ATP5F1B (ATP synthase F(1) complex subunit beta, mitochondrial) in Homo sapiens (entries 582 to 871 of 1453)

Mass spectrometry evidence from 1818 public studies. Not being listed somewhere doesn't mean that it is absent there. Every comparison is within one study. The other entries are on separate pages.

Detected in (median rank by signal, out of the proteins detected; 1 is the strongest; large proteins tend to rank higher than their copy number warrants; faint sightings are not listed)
  MFM223 and MDA-MB-231 cells — rank 100 of 6900 (1 study)
  RD cells — rank 110 of 7700 (2 studies, 24 to 190)
  subcutaneous adipose tissue — rank 68 of 3100 (4 studies, 17 to 92)
  SUM159PT cells — rank 92 of 5600 (6 studies, 6 to 260)
  A549 cells — rank 97 of 6200 (33 studies, middle half 70 to 130)
  Hs 578T cells — rank 93 of 5600 (2 studies, 69 to 120)
  HT-29 cells — rank 100 of 7100 (6 studies, 73 to 440)
  BT40 cells — rank 85 of 4600 (1 study)
  SH-SY5Y cells — rank 100 of 7100 (16 studies, middle half 46 to 170)
  Caki-1 cells — rank 59 of 2200 (3 studies, 16 to 88)
  HCC38 cells — rank 39 of 960 (1 study)
  A549 cells (Homo sapiens with Influenza B virus) — rank 92 of 5300 (1 study)
  skin organoid epidermis — rank 110 of 7100 (1 study)
  endometrial organoids — rank 41 of 1100 (1 study)
  nasal epithelium ALI culture (Homo sapiens with Severe acute respiratory syndrome coronavirus 2) — rank 83 of 4300 (1 study)
  LS174T cells — rank 87 of 4700 (2 studies, 47 to 130)
  neural progenitor cells — rank 96 of 5700 (5 studies, 17 to 150)
  vertebra bone marrow — rank 94 of 5400 (1 study)
  medulla oblongata — rank 69 of 2900 (1 study)
  renal proximal tubular epithelial cells — rank 110 of 7500 (1 study)
  HFFF-TERT fibroblasts (Homo sapiens with Human betaherpesvirus 5) — rank 110 of 7000 (2 studies, 67 to 150)
  BT-20 cells — rank 100 of 6000 (2 studies, 62 to 140)
  AML blasts — rank 98 of 5800 (2 studies, 17 to 180)
  meninges — rank 68 of 2800 (2 studies, 33 to 100)
  ECRF24 cells — rank 74 of 3300 (1 study)
  endometrial stromal cells — rank 46 of 1300 (1 study)
  HD-MB03 cells — rank 85 of 4300 (2 studies, 81 to 89)
  RCC4 cells — rank 100 of 6300 (1 study)
  SK-BR-3 cells — rank 97 of 5600 (3 studies, 60 to 490)
  KM12C cells — rank 110 of 6800 (1 study)
  esophageal epithelium — rank 65 of 2500 (1 study)
  lung endothelial cells — rank 120 of 8500 (1 study)
  meibomian gland carcinoma cells — rank 80 of 3800 (1 study)
  HPAF-II cells — rank 68 of 2700 (3 studies, 52 to 96)
  oral squamous cell carcinoma tissue — rank 54 of 1700 (1 study)
  dental pulp stem cells — rank 87 of 4400 (1 study)
  platelets — rank 74 of 3100 (7 studies, 50 to 280)
  prostate — rank 67 of 2500 (5 studies, 44 to 160)
  adipose-derived stem cells — rank 74 of 3100 (1 study)
  kidney endothelial cells — rank 120 of 8500 (1 study)
  distal colon — rank 53 of 1600 (1 study)
  NB1 cells — rank 120 of 8300 (2 studies, 93 to 150)
  KG-1a cells — rank 100 of 6000 (1 study)
  HGEK-16 gingival keratinocytes — rank 75 of 3100 (1 study)
  RPTEC/TERT1 cells — rank 78 of 3300 (2 studies, 68 to 88)
  HSC-6 cells — rank 77 of 3200 (1 study)
  lung — rank 75 of 3100 (11 studies, middle half 62 to 120)
  synovial membrane — rank 110 of 7000 (1 study)
  Capan-2 cells — rank 67 of 2400 (3 studies, 65 to 75)
  renal proximal tubular epithelial cells (Homo sapiens with BK polyomavirus) — rank 120 of 7500 (1 study)
  aortic endothelial cells — rank 110 of 6100 (2 studies, 100 to 120)
  HFF-1 cells — rank 95 of 4700 (4 studies, 44 to 120)
  NCI-H929 cells — rank 130 of 8500 (1 study)
  SW480 cells — rank 110 of 6500 (9 studies, middle half 88 to 170)
  epidermis of skin equivalent — rank 85 of 3700 (1 study)
  glomerulus — rank 57 of 1600 (6 studies, 11 to 110)
  iPSC-derived astrocytes (Homo sapiens with JC polyomavirus) — rank 120 of 7600 (1 study)
  nasal epithelium ALI culture — rank 93 of 4300 (1 study)
  PC-3 and PC-3M cells — rank 73 of 2600 (1 study)
  metastatic pancreatic ductal adenocarcinoma tumor — rank 120 of 7000 (1 study)
  decidua — rank 62 of 1900 (1 study)
  naive B cells — rank 61 of 1800 (1 study)
  PANC-1 cells — rank 88 of 3800 (10 studies, middle half 60 to 140)
  HPDE cells — rank 72 of 2500 (1 study)
  NT2 cells — rank 110 of 6100 (2 studies, 77 to 150)
  NCM460 cells — rank 53 of 1300 (1 study)
  PL45 cells — rank 72 of 2500 (1 study)
  LX-2 cells — rank 120 of 7300 (2 studies, 110 to 140)
  pancreatic tumor — rank 100 of 5100 (4 studies, 85 to 180)
  A549-hACE2 cells — rank 120 of 6700 (1 study)
  lung alveoli — rank 60 of 1700 (1 study)
  anus — rank 74 of 2600 (1 study)
  testicular peritubular cells — rank 74 of 2600 (2 studies, 67 to 81)
  cerebellar white matter — rank 44 of 890 (1 study)
  WI-38 cells — rank 74 of 2500 (1 study)
  skull — rank 96 of 4200 (2 studies, 46 to 150)
  oocytes — rank 65 of 1900 (1 study)
  HEK293T cells (Homo sapiens with Human immunodeficiency virus 1) — rank 42 of 800 (1 study)
  OV81.2 cells — rank 130 of 7200 (1 study)
  myoblasts (Homo sapiens with Zika virus) — rank 86 of 3300 (1 study)
  cytotrophoblast progenitor cells — rank 81 of 2900 (1 study)
  143B cells — rank 100 of 4500 (1 study)
  skull bone marrow — rank 99 of 4300 (1 study)
  SiHa cells — rank 57 of 1400 (1 study)
  HEK293T cells (Homo sapiens with Human immunodeficiency virus 2) — rank 43 of 820 (1 study)
  iPSC-derived neural cells — rank 140 of 8300 (1 study)
  HPAC cells — rank 74 of 2400 (3 studies, 73 to 96)
  SK-MEL-147 cells — rank 140 of 8000 (1 study)
  3D bone model — rank 88 of 3300 (1 study)
  skin fibroblasts — rank 96 of 3900 (10 studies, middle half 40 to 130)
  OCI-Ly1 cells — rank 140 of 7900 (1 study)
  tumor — rank 120 of 6200 (1 study)
  glioblastoma — rank 88 of 3200 (7 studies, 30 to 110)
  LNCaP-abl cells — rank 67 of 1900 (1 study)
  alveoli — rank 58 of 1400 (1 study)
  DAOY cells — rank 120 of 5900 (2 studies, 80 to 160)
  SUIT-2 cells — rank 74 of 2300 (2 studies, 67 to 82)
  intervertebral disc (Homo sapiens with Mycobacterium tuberculosis) — rank 58 of 1400 (1 study)
  H460 cells — rank 110 of 4800 (2 studies, 88 to 130)
  CFPAC-1 cells — rank 74 of 2200 (2 studies, 67 to 80)
  placenta — rank 63 of 1600 (3 studies, 33 to 64)
  A549-hACE2 cells (Homo sapiens with Severe acute respiratory syndrome coronavirus 2) — rank 130 of 6700 (1 study)
  pancreatic cancer cell lines — rank 94 of 3500 (1 study)
  neurons — rank 120 of 5800 (1 study)
  myoblasts — rank 82 of 2700 (2 studies, 72 to 93)
  MDA-MB-231 cells — rank 100 of 4100 (40 studies, middle half 71 to 180)
  A549-ACE2 cells — rank 120 of 5700 (3 studies, 53 to 240)
  intracranial artery — rank 33 of 420 (1 study)
  podocytes — rank 83 of 2700 (2 studies, 46 to 120)
  bone marrow stromal stem cells — rank 98 of 3700 (1 study)
  SF188 cells — rank 85 of 2800 (1 study)
  frontal lobe — rank 88 of 3000 (1 study)
  SQ20B cells — rank 92 of 3200 (1 study)
  Flp-In 293 cells — rank 140 of 7700 (1 study)
  aortic smooth muscle cells — rank 120 of 5300 (1 study)
  breast — rank 78 of 2300 (6 studies, 50 to 120)
  trigeminal ganglion — rank 78 of 2300 (1 study)
  OECM-1 cells — rank 130 of 6700 (1 study)
  visceral adipose tissue — rank 78 of 2300 (3 studies, 60 to 93)
  mesenchymal stem cells — rank 110 of 4800 (4 studies, 21 to 170)
  ovarian clear cell carcinoma cells — rank 130 of 6100 (1 study)
  A549 cells (Homo sapiens with Simian adenovirus Y25 with Severe acute respiratory syndrome coronavirus 2) — rank 130 of 6400 (1 study)
  Huh-7 Lunet cells — rank 86 of 2700 (1 study)
  urothelial cells (Homo sapiens with BK polyomavirus) — rank 140 of 7500 (1 study)
  urothelial cells — rank 140 of 7500 (1 study)
  AC16 cells — rank 140 of 6500 (2 studies, 44 to 230)
  LN-229 cells — rank 74 of 2000 (2 studies, 68 to 81)
  MSTO-211H spheroids — rank 32 of 360 (1 study)
  thyroid — rank 74 of 1900 (3 studies, 22 to 150)
  THP-1 macrophages (Homo sapiens with Vaccinia virus) — rank 140 of 7200 (1 study)
  intrahepatic cholangiocarcinoma cell lines — rank 87 of 2700 (1 study)
  OKF6/TERT1 cells — rank 110 of 4100 (1 study)
  iPSC-derived neural stem cells (Homo sapiens with Zika virus) — rank 66 of 1500 (1 study)
  epiretinal membrane — rank 58 of 1200 (1 study)
  placental villi (Homo sapiens with Zika virus) — rank 97 of 3200 (1 study)
  A549-ACE2 cells (Homo sapiens with Severe acute respiratory syndrome-related coronavirus) — rank 130 of 5700 (1 study)
  uterosacral ligament — rank 51 of 870 (1 study)
  embryo — rank 60 of 1200 (1 study)
  double-positive cells — rank 130 of 5800 (1 study)
  MRC-5 cells (Homo sapiens with Simian adenovirus Y25 with Severe acute respiratory syndrome coronavirus 2) — rank 130 of 5900 (1 study)
  H1792 cells — rank 94 of 2900 (1 study)
  OSU-CLL cells — rank 51 of 840 (1 study)
  AMO-1 cells — rank 110 of 3900 (2 studies, 18 to 200)
  SW620 cells — rank 120 of 5000 (6 studies, 25 to 230)
  RMG-1 cells — rank 89 of 2500 (1 study)
  JSQ-3 cells — rank 100 of 3300 (1 study)
  carotid atherosclerotic plaque — rank 98 of 3000 (2 studies, 59 to 140)
  cartilage chondrocytes — rank 99 of 3100 (1 study)
  BEAS-2B cells — rank 90 of 2500 (3 studies, 78 to 100)
  SW480 and SW620 cells — rank 110 of 3700 (1 study)
  A549-ACE2 cells (Homo sapiens with Severe acute respiratory syndrome coronavirus 2) — rank 140 of 5700 (3 studies, 53 to 280)
  ARPE-19 cells — rank 150 of 6600 (2 studies, 140 to 150)
  skin — rank 76 of 1800 (17 studies, middle half 59 to 100)
  lung airway cells — rank 70 of 1500 (1 study)
  iPSC-derived cardiomyocyte differentiation culture — rank 120 of 4400 (1 study)
  pancreatic ductal adenocarcinoma cells — rank 69 of 1400 (1 study)
  bronchial epithelial cells (Homo sapiens with Severe acute respiratory syndrome-related coronavirus) — rank 140 of 5400 (1 study)
  786-O cells — rank 60 of 1100 (4 studies, 18 to 180)
  intracellular in epithelial cells (Pseudomonas aeruginosa with Homo sapiens) — rank 120 of 4200 (1 study)
  blood platelets — rank 81 of 1900 (3 studies, 75 to 130)
  AGS cells — rank 130 of 5300 (3 studies, 94 to 150)
  blood outgrowth endothelial cells — rank 170 of 8300 (1 study)
  iPSC-derived neural stem cells — rank 72 of 1500 (1 study)
  urinary bladder — rank 100 of 3100 (2 studies, 95 to 110)
  trophectoderm-like cells — rank 170 of 8600 (1 study)
  HPNE cells — rank 96 of 2600 (2 studies, 89 to 100)
  jejunum — rank 24 of 160 (1 study)
  HFF-1 cells (Homo sapiens with Monkeypox virus) — rank 100 of 3000 (1 study)
  HaCaT cells (Homo sapiens with Human alphaherpesvirus 1) — rank 140 of 5800 (1 study)
  glomeruli — rank 53 of 790 (5 studies, 38 to 85)
  HEL cells — rank 140 of 5500 (1 study)
  bronchial epithelial cells — rank 120 of 3700 (3 studies, 36 to 130)
  SiHa cells (Homo sapiens with Human papillomavirus type 16) — rank 120 of 3900 (1 study)
  BLM cells — rank 170 of 7700 (1 study)
  gingival fibroblasts (Homo sapiens with Human alphaherpesvirus 1) — rank 140 of 5200 (1 study)
  head and neck squamous cell carcinoma tumor — rank 180 of 9200 (1 study)
  bone marrow mesenchymal progenitor cells — rank 110 of 3500 (1 study)
  subplate — rank 56 of 830 (1 study)
  MDA-MB-231-LM2 cells — rank 150 of 5600 (1 study)
  OVCAR-8 cells — rank 150 of 6000 (3 studies, 120 to 180)
  intestine — rank 96 of 2400 (2 studies, 6 to 180)
  AC16 cells (Homo sapiens with Severe acute respiratory syndrome coronavirus 2) — rank 130 of 4400 (1 study)
  neuroblastoma cells — rank 78 of 1600 (3 studies, 29 to 180)
  RC-K8 cells — rank 180 of 7800 (1 study)
  articular chondrocytes — rank 120 of 4000 (2 studies, 110 to 140)
  iPSC-derived midbrain progenitor cells — rank 160 of 6700 (1 study)
  vestibular schwannoma — rank 47 of 530 (1 study)
  bronchial epithelial cells (Homo sapiens with Severe acute respiratory syndrome coronavirus 2) — rank 150 of 5400 (1 study)
  mesangial cells — rank 170 of 6800 (1 study)
  A549 cells (Homo sapiens with Severe acute respiratory syndrome coronavirus 2) — rank 130 of 4100 (4 studies, 53 to 350)
  SNU-387 cells — rank 170 of 6300 (2 studies, 99 to 230)
  iPSC-derived neural stem cells (Homo sapiens with Dengue virus) — rank 81 of 1500 (1 study)
  infrarenal aorta — rank 100 of 2300 (1 study)
  circulating osteoprogenitor cells — rank 110 of 2900 (1 study)
  gastric tumor tissue — rank 82 of 1500 (1 study)
  striatum — rank 62 of 840 (1 study)
  epidermis — rank 82 of 1400 (6 studies, 14 to 110)
  coronary artery — rank 64 of 880 (1 study)
  MRC-5 cells — rank 130 of 3500 (3 studies, 98 to 340)
  U1 cells (Homo sapiens with Human immunodeficiency virus 1) — rank 170 of 6400 (1 study)
  dorsal subventricular zone — rank 60 of 770 (1 study)
  medial ganglionic eminence — rank 60 of 760 (1 study)
  mature scar — rank 83 of 1400 (1 study)
  H1944 cells — rank 110 of 2700 (1 study)
  differentiated SH-SY5Y cells — rank 81 of 1300 (1 study)
  OCI cells — rank 120 of 2900 (1 study)
  H1975 cells — rank 120 of 3000 (1 study)
  gastric tumor tissue immune cells — rank 91 of 1600 (1 study)
  HK-2 cells (Homo sapiens with Severe acute respiratory syndrome coronavirus 2) — rank 150 of 4300 (1 study)
  hTERT RPE-1 cells — rank 190 of 7100 (3 studies, 170 to 230)
  lymph node — rank 100 of 2000 (1 study)
  HCCLM3 cells — rank 170 of 5800 (1 study)
  hair shaft — rank 48 of 440 (3 studies, 40 to 96)
  dermal microvascular endothelial cells — rank 190 of 6700 (2 studies, 67 to 310)
  RERF-LC-KJ cells — rank 130 of 3300 (1 study)
  lateral ganglionic eminence — rank 65 of 770 (1 study)
  Panc 10.05 cells — rank 170 of 5500 (1 study)
  fibroblastic foci — rank 110 of 2000 (2 studies, 99 to 110)
  OE33 cells — rank 160 of 4600 (2 studies, 84 to 240)
  RD cells (Homo sapiens with Enterovirus A71) — rank 120 of 2600 (1 study)
  SNU-C5 cells (Homo sapiens with Escherichia coli) — rank 230 of 9100 (1 study)
  bile duct — rank 120 of 2800 (2 studies, 5 to 240)
  SGBS preadipocytes — rank 120 of 2600 (1 study)
  dental calculus — rank 11 of 21 (1 study)
  mammary gland — rank 74 of 950 (1 study)
  B-ALL cells — rank 100 of 1800 (1 study)
  SK-N-SH cells (Homo sapiens with Severe acute respiratory syndrome coronavirus 2) — rank 160 of 4600 (1 study)
  MCF7 and T47D cells — rank 210 of 7400 (1 study)
  CHME3 cells — rank 150 of 3800 (1 study)
  kidney stone — rank 50 of 400 (1 study)
  ABC-1 cells — rank 140 of 3300 (1 study)
  jaw bone — rank 35 of 190 (1 study)
  aortic valve — rank 160 of 3800 (1 study)
  thrombus — rank 110 of 1800 (2 studies, 76 to 140)
  SNU-C5 cells — rank 230 of 8000 (1 study)
  A-498 cells — rank 190 of 5300 (2 studies, 110 to 260)
  adipose-derived mesenchymal stromal cells — rank 20 of 57 (1 study)
  CHP-212 cells — rank 120 of 1900 (1 study)
  Caki-2 cells — rank 120 of 2100 (2 studies, 120 to 130)
  KCNR cells — rank 250 of 8700 (1 study)
  foreskin fibroblasts — rank 150 of 3000 (3 studies, 49 to 780)
  gingival crevicular fluid (Homo sapiens with microbial community) — rank 130 of 2500 (1 study)
  LOUCY cells — rank 170 of 3600 (1 study)
  white blood cells — rank 130 of 2100 (2 studies, 86 to 170)
  amnion — rank 130 of 2100 (1 study)
  1BR3-hTERT cells — rank 240 of 7400 (1 study)
  nasal mucosa — rank 140 of 2400 (2 studies, 30 to 250)
  iPSC-derived neuronal cells — rank 250 of 7600 (1 study)
  gingiva — rank 110 of 1400 (1 study)
  MAST109 cells — rank 270 of 8700 (1 study)
  stem cell-derived cerebral organoids — rank 220 of 5600 (1 study)
  lymphoma cell lines — rank 280 of 9100 (1 study)
  pancreatic tumor stroma — rank 130 of 1900 (1 study)
  HFFF-TERT fibroblasts (Homo sapiens with Vaccinia virus) — rank 240 of 6900 (2 studies, 210 to 280)
  SNU-423 cells — rank 240 of 6600 (1 study)
  medulla-derived Silk-Ovarioids — rank 71 of 580 (1 study)
  cortex-derived Silk-Ovarioids — rank 72 of 580 (1 study)
  B cells — rank 160 of 2900 (3 studies, 58 to 680)
  pancreatic stroma — rank 140 of 2000 (1 study)
  fibroblasts (Homo sapiens with Murine respirovirus) — rank 260 of 7300 (1 study)
  femoral artery — rank 180 of 3600 (1 study)
  peripheral nerve — rank 65 of 450 (1 study)
  Mast97 cells — rank 290 of 8700 (1 study)
  HMEC-1 cells — rank 180 of 3300 (1 study)
  kidney organoids — rank 200 of 3800 (2 studies, 61 to 330)
  appendix — rank 140 of 2000 (1 study)
  T24 cells — rank 170 of 3000 (3 studies, 35 to 920)
  HFFF-TERT fibroblasts — rank 270 of 6900 (2 studies, 230 to 310)
  upper respiratory tract swabs (Homo sapiens with Severe acute respiratory syndrome coronavirus 2) — rank 110 of 1200 (1 study)
  umbilical artery — rank 72 of 500 (1 study)
  triple-negative breast cancer cells — rank 150 of 2300 (1 study)
  fibroblasts (Homo sapiens with Human betaherpesvirus 5) — rank 270 of 6900 (1 study)
  pleura — rank 240 of 5500 (1 study)
  HLE-B3 cells — rank 220 of 4600 (1 study)
  carotid artery — rank 110 of 1200 (2 studies, 110 to 120)
  SCC61 cells — rank 190 of 3300 (1 study)
  luminal progenitor cells — rank 250 of 5800 (1 study)
  seminal vesicle — rank 140 of 1800 (1 study)
  sural nerve — rank 100 of 920 (1 study)
  HCT-15 cells — rank 260 of 5900 (2 studies, 100 to 420)
  neutrophils — rank 190 of 3100 (4 studies, 180 to 220)
  gastric tumor stroma — rank 140 of 1500 (1 study)
  KM12 cells — rank 260 of 5500 (2 studies, 130 to 400)
  intervertebral disc — rank 130 of 1400 (1 study)
  KM12L4a cells — rank 270 of 5600 (1 study)
  articular cartilage — rank 90 of 630 (3 studies, 59 to 190)
  HFFF2 cells (Homo sapiens with Human betaherpesvirus 5) — rank 300 of 6800 (1 study)
  vertebral bone — rank 69 of 360 (1 study)
  JJN-3 cells — rank 340 of 8400 (1 study)
  inner limiting membrane — rank 97 of 670 (1 study)